ndua-5 (Probable NADH dehydrogenase [ubiquinone] 1 alpha subcomplex subunit 5) in Caenorhabditis elegans

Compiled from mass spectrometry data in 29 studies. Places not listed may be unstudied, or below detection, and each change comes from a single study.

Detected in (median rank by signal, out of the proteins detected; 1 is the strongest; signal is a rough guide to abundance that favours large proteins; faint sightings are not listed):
• L4 larva: no. 510 of 3800 (2 studies, 470 to 550)
• young adult: no. 600 of 4900 (3 studies, 550 to 860)
• intestine: no. 490 of 2100 (1 study)
• whole body: no. 760 of 5100 (8 studies, middle half 660 to 820)
• whole animal: no. 780 of 5000 (3 studies, 550 to 2100)
• adult worm: no. 510 of 2100 (1 study)
• larva: no. 650 of 3300 (1 study)
• dauer larva: no. 660 of 3100 (1 study)
• gonad: no. 620 of 2500 (1 study)
• whole organism: no. 850 of 4100 (6 studies, 290 to 1900)
• germline: no. 400 of 720 (1 study)
• whole worm: no. 690 of 1400 (1 study)
• gravid adult: no. 1100 of 3400 (1 study)

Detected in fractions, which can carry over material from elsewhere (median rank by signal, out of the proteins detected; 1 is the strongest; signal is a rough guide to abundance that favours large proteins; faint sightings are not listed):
• whole animal, polysomes: no. 180 of 2900 (1 study)
• L4 larva, mitochondria: no. 390 of 5900 (1 study)
• whole animal, insoluble fraction: no. 780 of 3900 (1 study)
• whole-animal lysate, insoluble fraction: no. 750 of 2700 (1 study)

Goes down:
• adult day 10 vs adult day 1 — single whole adult Caenorhabditis elegans worms — 1.9-fold (n=10)
• adult day 5 vs adult day 1 — single whole adult Caenorhabditis elegans worms — 1.5-fold (n=11)

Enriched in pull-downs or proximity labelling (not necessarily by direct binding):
• anti-Lys48-linked polyubiquitin IP vs anti-FLAG control IP — immunoprecipitates from wild-type Caenorhabditis elegans at day 5 of adulthood — quantified only in K48 polyUb IP (n=3)

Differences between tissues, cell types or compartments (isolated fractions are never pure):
• gonad vs intestine, single-worm tissue — Caenorhabditis elegans — 1.7-fold lower (n=6)
• gonad vs intestine, tissue pooled from five worms — Caenorhabditis elegans — 3.2-fold lower (n=4)
• gonad vs intestine — Caenorhabditis elegans — 2.7-fold lower (n=3)